# Chaetomium thermophilum CTHT_0058560, Protein CFT1

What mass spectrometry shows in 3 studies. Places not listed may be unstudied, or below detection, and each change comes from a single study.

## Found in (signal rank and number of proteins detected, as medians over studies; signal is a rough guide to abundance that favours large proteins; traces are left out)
mycelium	rank 1300 of 3700 (1 study)
cultured cells	rank 2700 of 5000 (1 study)

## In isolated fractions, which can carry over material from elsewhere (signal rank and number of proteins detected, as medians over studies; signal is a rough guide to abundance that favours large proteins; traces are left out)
cultured cells, high-molecular-weight SEC fractions	rank 850 of 3000 (1 study)